== MRPL15 (mitochondrial ribosomal protein L15), Sus scrofa [A0A8D0HMG9] ==

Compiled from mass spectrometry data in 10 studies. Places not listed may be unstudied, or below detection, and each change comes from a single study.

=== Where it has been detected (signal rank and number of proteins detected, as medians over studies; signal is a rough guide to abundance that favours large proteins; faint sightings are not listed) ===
• anterior pituitary cells | rank 890 of 6400 (1 study)
• right ventricle | rank 1100 of 5000 (1 study)
• left ventricle | rank 1100 of 5000 (1 study)
• right atrium | rank 1600 of 5200 (1 study)
• left atrium | rank 1700 of 5200 (1 study)
• IPEC-J2 cells (Sus scrofa with Salmonella enterica) | rank 1100 of 2100 (1 study)
• IPEC-J2 cells | rank 1100 of 2000 (1 study)
• pancreatic ductal organoids | rank 2400 of 8300 (1 study)
• heart | rank 1300 of 2400 (1 study)
• pancreas | rank 2500 of 6500 (2 studies, 2000 to 3000)
• ileum | rank 1900 of 3300 (1 study)
• cecum | rank 2300 of 3500 (1 study)
• longissimus dorsi muscle | rank 2800 of 5100 (1 study)
• liver | rank 3100 of 5600 (1 study)

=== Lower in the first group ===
• 6 months vs 0 months old, large-body Lijiang pigs — longissimus dorsi muscle of large-body Lijiang pigs — 1.8x (n=3)
• 6 months vs 0 months old, small-body Lijiang pigs — longissimus dorsi muscle of small-body Lijiang pigs — 2x (n=3)